**Proteome of quadriceps muscle from diet-induced obese Nestin-Cre control mice (1 to 287 of 4018)**

Quadriceps muscles were taken from obese adult male C57BL/6J mice fed a high-fat, high-sucrose diet. These mice carried Nestin-Cre with intact inceptor alleles and served as controls for a neuronal deletion of inceptor, an inhibitor of insulin and IGF1 receptor signalling. Whole muscle was measured by label-free data-independent mass spectrometry.

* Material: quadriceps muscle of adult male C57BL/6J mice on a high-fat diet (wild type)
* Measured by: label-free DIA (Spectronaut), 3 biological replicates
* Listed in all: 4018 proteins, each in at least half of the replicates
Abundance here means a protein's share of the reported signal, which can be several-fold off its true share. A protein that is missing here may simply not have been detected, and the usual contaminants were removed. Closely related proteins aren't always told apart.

Ckm (Creatine kinase M-type) [P07310]: 44%; Actc1 (Actin, alpha cardiac muscle 1) [P68033]: 10%; Pvalb (Parvalbumin alpha) [P32848]: 4.6%; Casq1 (Calsequestrin-1) [O09165]: 2.9%; Aldoa (Fructose-bisphosphate aldolase A) [P05064]: 1.9%; Tpm1 (Isoform of P58771, Tropomyosin alpha-1 chain) [E9Q452]: 1.4%; Gapdh (Glyceraldehyde-3-phosphate dehydrogenase) [P16858]: 1.2%; Pygm (Glycogen phosphorylase, muscle form) [Q9WUB3]: 1.1%; Myh4 (Myosin-4) [Q5SX39]: 1.1%; Hba-a1 (Isoform of P01942, GLOBIN domain-containing protein) [Q91VB8]: 0.95%; Atp2a1 (Sarcoplasmic/endoplasmic reticulum calcium ATPase 1) [Q8R429]: 0.85%; Ldha (L-lactate dehydrogenase A chain) [P06151]: 0.76%; Tpi1 (Triosephosphate isomerase) [P17751]: 0.75%; Myl1 (Myosin light chain 1/3, skeletal muscle isoform) [P05977]: 0.64%; Pkm (Pyruvate kinase PKM) [P52480]: 0.61%; Atp5f1b (ATP synthase F(1) complex catalytic subunit beta, mitochondrial) [P56480]: 0.6%; Ldb3 (LIM domain-binding protein 3) [Q9JKS4]: 0.52%; Cox6a2 (Cytochrome c oxidase subunit 6A2, mitochondrial) [P43023]: 0.52%; Slc25a5 (ADP/ATP translocase 2) [P51881]: 0.5%; Eno3 (Beta-enolase) [P21550]: 0.49%; Ak1 (Adenylate kinase isoenzyme 1) [Q9R0Y5]: 0.48%; Mb (Myoglobin) [P04247]: 0.44%; Fabp3 (Fatty acid-binding protein, heart) [P11404]: 0.41%; Myoz3 (Myozenin-3) [Q8R4E4]: 0.41%; Gpi (Glucose-6-phosphate isomerase) [P06745]: 0.34%.
Myot (Myotilin) [Q9JIF9]: 0.33%; Tnnt3 (Troponin T, fast skeletal muscle) [Q9QZ47]: 0.3%; Actn2 (Alpha-actinin-2) [Q9JI91]: 0.3%; Pfkm (ATP-dependent 6-phosphofructokinase, muscle type) [P47857]: 0.29%; Alb (Albumin) [P07724]: 0.29%; Tpm2 (Tropomyosin beta chain) [P58774]: 0.28%; Hbb-bs (GLOBIN domain-containing protein) [A8DUK4]: 0.27%; Pdlim5 (PDZ and LIM domain protein 5) [Q8CI51]: 0.27%; Col1a1 (Collagen alpha-1(I) chain) [P11087]: 0.26%; Col1a2 (Collagen alpha-2(I) chain) [Q01149]: 0.26%; Rtn2 (Reticulon-2) [O70622]: 0.25%; Cycs (Cytochrome c, somatic) [P62897]: 0.25%; Mdh1 (Malate dehydrogenase, cytoplasmic) [P14152]: 0.24%; Neb (SH3 domain-containing protein) [A0A571BF58]: 0.24%; Slc25a4 (ADP/ATP translocase 1) [P48962]: 0.23%; Pgk1 (Phosphoglycerate kinase 1) [P09411]: 0.21%; Tnni2 (Isoform of P13412, Troponin I, fast skeletal muscle) [A0A1B0GRY8]: 0.21%; Ckmt2 (Creatine kinase S-type, mitochondrial) [Q6P8J7]: 0.2%; Suclg1 (Succinate--CoA ligase [ADP/GDP-forming] subunit alpha, mitochondrial) [Q9WUM5]: 0.2%; Mdh2 (Malate dehydrogenase, mitochondrial) [P08249]: 0.19%; Atp5a1 (Isoform of Q03265, ATP synthase subunit alpha) [D3Z6F5]: 0.17%; Ampd2 (AMP deaminase 2) [Q9DBT5]: 0.16%; Pgm1 (Phosphoglucomutase-1) [Q9D0F9]: 0.16%; Rps27a (Ubiquitin-ribosomal protein eS31 fusion protein) [P62983]: 0.15%; Myh13 (Myosin, heavy polypeptide 13, skeletal muscle) [B1AR69]: 0.14%.
Pdlim7 (PDZ and LIM domain protein 7) [Q3TJD7]: 0.14%; Slc25a3 (Solute carrier family 25 member 3) [Q8VEM8]: 0.14%; Sod1 (Superoxide dismutase [Cu-Zn]) [P08228]: 0.14%; Atp5c1 (Isoform of Q91VR2, ATP synthase subunit gamma) [A2AKU9]: 0.14%; Vdac1 (Non-selective voltage-gated ion channel VDAC1) [Q60932]: 0.14%; H4c1 (Histone H4) [P62806]: 0.13%; Got2 (Aspartate aminotransferase, mitochondrial) [P05202]: 0.13%; Hadhb (Trifunctional enzyme subunit beta, mitochondrial) [Q99JY0]: 0.12%; Gpd1 (Glycerol-3-phosphate dehydrogenase [NAD(+)], cytoplasmic) [P13707]: 0.11%; Dld (Dihydrolipoyl dehydrogenase, mitochondrial) [O08749]: 0.11%; Cs (Citrate synthase, mitochondrial) [Q9CZU6]: 0.1%; Ndufa4 (Cytochrome c oxidase subunit NDUFA4) [Q62425]: 0.1%; Actn3 (Alpha-actinin-3) [O88990]: 0.1%; Ogdh (2-oxoglutarate dehydrogenase complex component E1) [Q60597]: 0.1%; Ndufa9 (NADH dehydrogenase [ubiquinone] 1 alpha subcomplex subunit 9, mitochondrial) [Q9DC69]: 0.097%; Atp5mg (ATP synthase F(0) complex subunit g, mitochondrial) [Q9CPQ8]: 0.096%; Ndufv1 (NADH dehydrogenase [ubiquinone] flavoprotein 1, mitochondrial) [Q91YT0]: 0.096%; Pgam2 (Phosphoglycerate mutase 2) [O70250]: 0.094%; Anxa6 (Isoform of P14824, Annexin) [F8WIT2]: 0.093%; Fh (Fumarate hydratase, mitochondrial) [P97807]: 0.089%; Atp5po (ATP synthase peripheral stalk subunit OSCP, mitochondrial) [Q9DB20]: 0.088%; Tuba4a (Tubulin alpha-4A chain) [P68368]: 0.086%; Tmod4 (Tropomodulin-4) [Q9JLH8]: 0.086%; Cox6b1 (Cytochrome c oxidase subunit 6B1) [P56391]: 0.084%; Gm20390 (Gm20390 readthrough, Nucleoside diphosphate kinase) [E9PZF0]: 0.082%.
Pgam1 (Phosphoglycerate mutase 1) [Q9DBJ1]: 0.082%; Hsp90ab1 (Heat shock protein HSP 90-beta) [P11499]: 0.078%; Atp5pd (ATP synthase peripheral stalk subunit d, mitochondrial) [Q9DCX2]: 0.076%; Idh3a (Isocitrate dehydrogenase [NAD] subunit alpha, mitochondrial) [Q9D6R2]: 0.076%; Aco2 (Aconitate hydratase, mitochondrial) [Q99KI0]: 0.076%; Mif (Macrophage migration inhibitory factor) [P34884]: 0.069%; Cryab (Alpha-crystallin B chain) [P23927]: 0.069%; Gm17087 (Predicted gene 17087) [V9GXQ2]: 0.069%; Uqcrc2 (Cytochrome b-c1 complex subunit 2, mitochondrial) [Q9DB77]: 0.069%; Acaa2 (3-ketoacyl-CoA thiolase, mitochondrial) [Q8BWT1]: 0.068%; Myh2 (Myosin-2) [G3UW82]: 0.068%; Hspa8 (Heat shock cognate 71 kDa protein) [P63017]: 0.067%; Ndufa7 (NADH dehydrogenase [ubiquinone] 1 alpha subcomplex subunit 7) [Q9Z1P6]: 0.067%; Cox5a (Cytochrome c oxidase subunit 5A, mitochondrial) [P12787]: 0.066%; Acadl (Isoform of P51174, Long-chain specific acyl-CoA dehydrogenase, mitochondrial) [A0A0R4J083]: 0.066%; Des (Desmin) [P31001]: 0.066%; Ndufa12 (NADH dehydrogenase [ubiquinone] 1 alpha subcomplex subunit 12) [Q7TMF3]: 0.065%; Gstm2 (Glutathione S-transferase Mu 2) [P15626]: 0.065%; Got1 (Aspartate aminotransferase, cytoplasmic) [P05201]: 0.064%; Art3 (Ecto-ADP-ribosyltransferase 3) [Q8R2G4]: 0.062%; Ryr2 (Ryanodine receptor 2) [E9Q401]: 0.062%; Slc25a12 (Electrogenic aspartate/glutamate antiporter SLC25A12, mitochondrial) [Q8BH59]: 0.062%; Sgca (Alpha-sarcoglycan) [P82350]: 0.061%; Gyg1 (Glycogenin-1) [Q9R062]: 0.06%; Dcn (Decorin) [P28654]: 0.059%.
Sdha (Succinate dehydrogenase [ubiquinone] flavoprotein subunit, mitochondrial) [Q8K2B3]: 0.058%; Acadvl (Very long-chain specific acyl-CoA dehydrogenase, mitochondrial) [P50544]: 0.057%; Dlst (Dihydrolipoyllysine-residue succinyltransferase component of 2-oxoglutarate dehydrogenase complex, mitochondrial) [Q9D2G2]: 0.056%; Cpt1b (Carnitine O-palmitoyltransferase 1, muscle isoform) [Q924X2]: 0.055%; Cox6c (Cytochrome c oxidase subunit 6C) [Q9CPQ1]: 0.054%; Dbi (Acyl-CoA-binding protein) [P31786]: 0.053%; Gys1 (Glycogen [starch] synthase, muscle) [Q9Z1E4]: 0.052%; Hint1 (Adenosine 5'-monophosphoramidase HINT1) [P70349]: 0.052%; Phka1 (Phosphorylase b kinase regulatory subunit alpha, skeletal muscle isoform) [P18826]: 0.051%; Uqcrc1 (Cytochrome b-c1 complex subunit 1, mitochondrial) [Q9CZ13]: 0.05%; Eno1 (Alpha-enolase) [P17182]: 0.049%; Fhl1 (Isoform of P97447, Four and a half LIM domains protein 1) [A2AEX6]: 0.049%; Eef1a1 (Elongation factor 1-alpha 1) [P10126]: 0.048%; Etfdh (Electron transfer flavoprotein-ubiquinone oxidoreductase, mitochondrial) [Q921G7]: 0.048%; Cox4i1 (Cytochrome c oxidase subunit 4 isoform 1, mitochondrial) [P19783]: 0.048%; Ndufs5 (NADH dehydrogenase [ubiquinone] iron-sulfur protein 5) [Q99LY9]: 0.047%; Atp5pb (ATP synthase peripheral stalk subunit b, mitochondrial) [Q9CQQ7]: 0.045%; Sod2 (Superoxide dismutase [Mn], mitochondrial) [P09671]: 0.045%; Prdx5 (Peroxiredoxin-5, mitochondrial) [P99029]: 0.045%; Txn (Thioredoxin) [P10639]: 0.045%; Ca3 (Carbonic anhydrase 3) [P16015]: 0.045%; Cox5b (Cytochrome c oxidase subunit 5B, mitochondrial) [P19536]: 0.044%; Tf (Serotransferrin) [Q921I1]: 0.044%; Rpl7a (Large ribosomal subunit protein eL8) [P12970]: 0.043%; Park7 (Parkinson disease protein 7 homolog) [Q99LX0]: 0.042%.
Tubb4b (Tubulin beta-4B chain) [P68372]: 0.041%; Ckmt1 (Creatine kinase U-type, mitochondrial) [P30275]: 0.04%; Nme1 (Nucleoside diphosphate kinase A) [P15532]: 0.04%; Agl (4-alpha-glucanotransferase) [F8VPN4]: 0.04%; Ndufv2 (NADH dehydrogenase [ubiquinone] flavoprotein 2, mitochondrial) [Q9D6J6]: 0.04%; Eci1 (Enoyl-CoA delta isomerase 1, mitochondrial) [P42125]: 0.04%; Pebp1 (Phosphatidylethanolamine-binding protein 1) [P70296]: 0.039%; Ndufa13 (NADH dehydrogenase [ubiquinone] 1 alpha subcomplex subunit 13) [Q9ERS2]: 0.039%; Gstm1 (Glutathione S-transferase Mu 1) [P10649]: 0.038%; Slc25a11 (Mitochondrial 2-oxoglutarate/malate carrier protein) [Q9CR62]: 0.038%; Uqcrb (Cytochrome b-c1 complex subunit 7) [Q9D855]: 0.038%; Hspe1 (10 kDa heat shock protein, mitochondrial) [Q64433]: 0.038%; H2bc14/H2bc9/H2bc18/… (Histone H2B type 1-M) [P10854]: 0.038%; Rps4x (Small ribosomal subunit protein eS4) [P62702]: 0.038%; Eif5a (Eukaryotic translation initiation factor 5A-1) [P63242]: 0.037%; Hspb1 (Heat shock protein beta-1) [P14602]: 0.037%; Hspd1 (60 kDa heat shock protein, mitochondrial) [P63038]: 0.036%; Lgals1 (Galectin-1) [P16045]: 0.036%; Cfl2 (Cofilin-2) [P45591]: 0.035%; Acadm (Medium-chain specific acyl-CoA dehydrogenase, mitochondrial) [P45952]: 0.035%; Stac3 (SH3 and cysteine-rich domain-containing protein 3) [Q8BZ71]: 0.035%; Atp5mf (ATP synthase F(0) complex subunit f, mitochondrial) [P56135]: 0.035%; Capza2 (F-actin-capping protein subunit alpha-2) [P47754]: 0.034%; Mtch2 (Mitochondrial carrier homolog 2) [Q791V5]: 0.034%; H2ac20/Hist2h2aa1 (Histone H2A type 2-C) [Q64523]: 0.033%.
Prdx1 (Peroxiredoxin-1) [P35700]: 0.033%; Speg (Isoform of Q62407, Striated muscle-specific serine/threonine-protein kinase) [E9QQ25]: 0.033%; Ywhae (14-3-3 protein epsilon) [P62259]: 0.033%; Ccdc141 (Coiled-coil domain-containing protein 141) [E9Q8Q6]: 0.033%; Hadha (Trifunctional enzyme subunit alpha, mitochondrial) [Q8BMS1]: 0.032%; Ampd1 (AMP deaminase 1) [Q3V1D3]: 0.032%; Decr1 (2,4-dienoyl-CoA reductase [(3E)-enoyl-CoA-producing], mitochondrial) [Q9CQ62]: 0.032%; Ndufs1 (NADH-ubiquinone oxidoreductase 75 kDa subunit, mitochondrial) [Q91VD9]: 0.032%; Ndufb9 (NADH dehydrogenase [ubiquinone] 1 beta subcomplex subunit 9) [Q9CQJ8]: 0.031%; Ywhag (14-3-3 protein gamma) [P61982]: 0.03%; Coq9 (Ubiquinone biosynthesis protein COQ9, mitochondrial) [Q8K1Z0]: 0.03%; Myoz1 (Myozenin-1) [Q9JK37]: 0.03%; Camk2a (Isoform of P11798, Calcium/calmodulin-dependent protein kinase) [F8WIS9]: 0.03%; Pdha1 (Pyruvate dehydrogenase E1 component subunit alpha, somatic form, mitochondrial) [P35486]: 0.03%; Bin1 (Myc box-dependent-interacting protein 1) [O08539]: 0.029%; Etfb (Electron transfer flavoprotein subunit beta) [Q9DCW4]: 0.029%; Acads (Short-chain specific acyl-CoA dehydrogenase, mitochondrial) [Q07417]: 0.029%; Fitm1 (Fat storage-inducing transmembrane protein 1) [Q91V79]: 0.029%; Ugp2 (UTP--glucose-1-phosphate uridylyltransferase) [Q91ZJ5]: 0.028%; Eef1d (Isoform of P57776, Elongation factor 1-delta) [A0A0R4J1E2]: 0.028%; Prelp (Prolargin) [Q9JK53]: 0.028%; Ndufa8 (NADH dehydrogenase [ubiquinone] 1 alpha subcomplex subunit 8) [Q9DCJ5]: 0.028%; Rpl26 (Large ribosomal subunit protein uL24) [P61255]: 0.028%; Kgd4 (Alpha-ketoglutarate dehydrogenase component 4) [Q9CQX8]: 0.028%; Ckb (Creatine kinase B-type) [Q04447]: 0.027%.
Cox7b (Cytochrome c oxidase subunit 7B, mitochondrial) [P56393]: 0.027%; Rps9 (Small ribosomal subunit protein uS4) [Q6ZWN5]: 0.027%; Akr1b1 (Aldo-keto reductase family 1 member B1) [P45376]: 0.026%; Ttpa (Alpha-tocopherol transfer protein) [Q8BWP5]: 0.026%, seen in 2 of 3; Ube2v2 (Ubiquitin-conjugating enzyme E2 variant 2) [Q9D2M8]: 0.026%; Ube2n (Ubiquitin-conjugating enzyme E2 N) [P61089]: 0.026%; Cyb5r1 (NADH-cytochrome b5 reductase 1) [Q9DB73]: 0.026%; Mt-Cyb (Cytochrome b) [P00158]: 0.026%; Ppp1r14c (Protein phosphatase 1 regulatory subunit 14C) [Q8R4S0]: 0.026%; Hhatl (Protein-cysteine N-palmitoyltransferase HHAT-like protein) [Q9D1G3]: 0.025%; Mtco1 (Cytochrome c oxidase subunit 1) [P00397]: 0.025%; Aftph (Aftiphilin) [Q80WT5]: 0.025%; Ehd2 (EH domain-containing protein 2) [Q8BH64]: 0.025%; Cisd1 (CDGSH iron-sulfur domain-containing protein 1) [Q91WS0]: 0.025%; Aldh4a1 (Delta-1-pyrroline-5-carboxylate dehydrogenase, mitochondrial) [Q8CHT0]: 0.025%; Ndrg2 (Protein NDRG2) [Q9QYG0]: 0.025%; Hspg2 (Isoform of Q05793, Basement membrane-specific heparan sulfate proteoglycan core protein) [B1B0C7]: 0.024%; Sucla2 (Succinate--CoA ligase [ADP-forming] subunit beta, mitochondrial) [Q9Z2I9]: 0.024%; Pacsin3 (Protein kinase C and casein kinase II substrate protein 3) [Q99JB8]: 0.024%; Mtco2 (Cytochrome c oxidase subunit 2) [P00405]: 0.024%; Myl11 (Myosin regulatory light chain 11) [P97457]: 0.024%; Aldh2 (Aldehyde dehydrogenase, mitochondrial) [P47738]: 0.023%; Pctp (Isoform of P53808, START domain-containing protein) [Q5SV41]: 0.023%; Vcp (Transitional endoplasmic reticulum ATPase) [Q01853]: 0.023%; Uqcrfs1 (Cytochrome b-c1 complex subunit Rieske, mitochondrial) [Q9CR68]: 0.023%.
Crat (Carnitine O-acetyltransferase) [P47934]: 0.023%; Rpl15 (Large ribosomal subunit protein eL15) [Q9CZM2]: 0.023%; Tnnc2 (Troponin C, skeletal muscle) [P20801]: 0.023%; Sar1a (Isoform of P36536, GTP-binding protein SAR1a) [Q99JZ4]: 0.022%; Fam162a (Protein FAM162A) [Q9D6U8]: 0.022%; Phkb (Phosphorylase b kinase regulatory subunit beta) [Q7TSH2]: 0.022%; Cyc1 (Cytochrome c1, heme protein, mitochondrial) [Q9D0M3]: 0.022%; Plec (Plectin) [Q9QXS1]: 0.022%; Ndufs2 (NADH dehydrogenase [ubiquinone] iron-sulfur protein 2, mitochondrial) [Q91WD5]: 0.022%; Samm50 (Sorting and assembly machinery component 50 homolog) [Q8BGH2]: 0.021%; Ran (GTP-binding nuclear protein Ran) [P62827]: 0.021%; Fmod (Fibromodulin) [P50608]: 0.021%; Atp5mk (ATP synthase F(0) complex subunit k, mitochondrial) [Q78IK2]: 0.021%; Lum (Lumican) [P51885]: 0.021%; Sdhc (Succinate dehydrogenase cytochrome b560 subunit, mitochondrial) [Q9CZB0]: 0.021%; Glo1 (Lactoylglutathione lyase) [Q9CPU0]: 0.021%; Cavin1 (Caveolae-associated protein 1) [O54724]: 0.021%; Plxna4 (Plexin-A4) [Q80UG2]: 0.02%, seen in 2 of 3; Tecr (Isoform of Q9CY27, Very-long-chain enoyl-CoA reductase) [A0A5F8MQC8]: 0.02%; Apoa4 (Apolipoprotein A-IV) [P06728]: 0.02%; Uqcrq (Cytochrome b-c1 complex subunit 8) [Q9CQ69]: 0.02%; Sdhb (Succinate dehydrogenase [ubiquinone] iron-sulfur subunit, mitochondrial) [Q9CQA3]: 0.02%; Arhgdia (Rho GDP-dissociation inhibitor 1) [Q99PT1]: 0.02%; Serpina1a (Alpha-1-antitrypsin 1-1) [P07758]: 0.02%; Tufm (Elongation factor Tu, mitochondrial) [Q8BFR5]: 0.02%.
Ndufa10 (NADH dehydrogenase [ubiquinone] 1 alpha subcomplex subunit 10, mitochondrial) [Q99LC3]: 0.02%; Phkg1 (Phosphorylase b kinase gamma catalytic chain, skeletal muscle/heart isoform) [P07934]: 0.02%; Col6a1 (Collagen alpha-1(VI) chain) [Q04857]: 0.02%; Pafah1b1 (Platelet-activating factor acetylhydrolase IB subunit beta) [P63005]: 0.02%; Ucp3 (Putative mitochondrial transporter UCP3) [P56501]: 0.019%; Acat1 (Acetyl-CoA acetyltransferase, mitochondrial) [Q8QZT1]: 0.019%; 2310009B15Rik (Isoform of A0A0A6YWI4, RIKEN cDNA 2310009B15 gene) [D3Z1T2]: 0.019%; Actb/Actg1 (Actin, cytoplasmic 1) [P60710]: 0.019%; Dusp3 (Dual specificity protein phosphatase 3) [Q9D7X3]: 0.018%; Rtn4 (Reticulon-4) [Q99P72]: 0.018%; Vapa (Vesicle-associated membrane protein-associated protein A) [Q9WV55]: 0.018%; Immt (MICOS complex subunit Mic60) [Q8CAQ8]: 0.018%; Col6a3 (Collagen, type VI, alpha 3) [E9PWQ3]: 0.018%; Eef2 (Elongation factor 2) [P58252]: 0.018%; Col6a2 (Collagen alpha-2(VI) chain) [Q02788]: 0.017%; Synm (Synemin) [Q70IV5]: 0.017%; Ogn (Mimecan) [Q62000]: 0.017%; Acyp2 (Acylphosphatase-2) [P56375]: 0.017%; Sytl2 (Synaptotagmin-like protein 2) [Q99N50]: 0.016%; Qdpr (Dihydropteridine reductase) [Q8BVI4]: 0.016%; Wdr1 (WD repeat-containing protein 1) [O88342]: 0.016%; Ndufb4 (NADH dehydrogenase [ubiquinone] 1 beta subcomplex subunit 4) [Q9CQC7]: 0.016%; Hpx (Hemopexin) [Q91X72]: 0.016%; Mylk2 (Myosin light chain kinase 2, skeletal/cardiac muscle) [Q8VCR8]: 0.016%; Asrgl1 (Isoaspartyl peptidase/L-asparaginase) [Q8C0M9]: 0.016%.
Bgn (Biglycan) [P28653]: 0.016%; Fhl3 (Four and a half LIM domains protein 3) [Q9R059]: 0.016%; Ndufb5 (NADH dehydrogenase [ubiquinone] 1 beta subcomplex subunit 5, mitochondrial) [Q9CQH3]: 0.016%; Otub1 (Ubiquitin thioesterase OTUB1) [Q7TQI3]: 0.015%; Vdac3 (Non-selective voltage-gated ion channel VDAC3) [Q60931]: 0.015%; Hagh (Hydroxyacylglutathione hydrolase, mitochondrial) [Q99KB8]: 0.015%; Rpl24 (Large ribosomal subunit protein eL24) [Q8BP67]: 0.015%; Acot2 (Acyl-coenzyme A thioesterase 2, mitochondrial) [Q9QYR9]: 0.015%; Rpl32 (Large ribosomal subunit protein eL32) [P62911]: 0.015%; Dnm1l (Dynamin-1-like protein) [Q8K1M6]: 0.015%; Glt1d1 (Glycosyltransferase 1 domain-containing protein 1) [A4FUP9]: 0.015%; Igsf8 (Isoform of Q8R366, Immunoglobulin superfamily member 8) [A0A0R4J117]: 0.015%; Hspa9 (Stress-70 protein, mitochondrial) [P38647]: 0.015%; Vdac2 (Non-selective voltage-gated ion channel VDAC2) [Q60930]: 0.015%; Dynll1 (Dynein light chain 1, cytoplasmic) [P63168]: 0.015%; Coq10a (Isoform of E9Q3H6, Polyketide_cyc domain-containing protein) [A0A1W2P7G5]: 0.015%; Prdx6 (Isoform of O08709, Peroxiredoxin-6) [Q6GT24]: 0.015%; Rdx (Radixin) [P26043]: 0.015%; Apoa1 (Apolipoprotein A-I) [Q00623]: 0.015%; Cpt2 (Carnitine O-palmitoyltransferase 2, mitochondrial) [P52825]: 0.014%; Capns1 (Calpain small subunit 1) [O88456]: 0.014%; Ssr1 (Translocon-associated protein subunit alpha) [Q9CY50]: 0.014%; Ahcy (Adenosylhomocysteinase) [P50247]: 0.014%; Ndufs6 (NADH dehydrogenase [ubiquinone] iron-sulfur protein 6, mitochondrial) [P52503]: 0.014%; Myom2 (Myomesin 2) [Q14BI5]: 0.014%.
Mthfd1 (C-1-tetrahydrofolate synthase, cytoplasmic) [Q922D8]: 0.014%; Tmem11 (Transmembrane protein 11, mitochondrial) [Q8BK08]: 0.014%; Acsl1 (Long-chain-fatty-acid--CoA ligase 1) [P41216]: 0.014%; Fth1 (Ferritin heavy chain) [P09528]: 0.014%; Hacd1 (Very-long-chain (3R)-3-hydroxyacyl-CoA dehydratase 1) [Q9QY80]: 0.014%; Gstp1 (Glutathione S-transferase P 1) [P19157]: 0.014%; Aqp1 (Aquaporin-1) [Q02013]: 0.014%; Trdn (Triadin) [E9Q9K5]: 0.014%; Ppp3ca (Protein phosphatase 3 catalytic subunit alpha) [P63328]: 0.014%; Dmd (Dystrophin) [P11531]: 0.013%; Lta4h (Leukotriene A-4 hydrolase) [P24527]: 0.013%; Calm1/Calm2/Calm3 (Calmodulin-1) [P0DP26]: 0.013%.

Creatine kinase is by far the most abundant protein. It is followed by actin, parvalbumin, calsequestrin-1, glycolytic enzymes and Z-disc proteins such as Ldb3, Myot, Myoz3 and Actn2. Collagen I reflects connective tissue, and haemoglobin and albumin come from blood.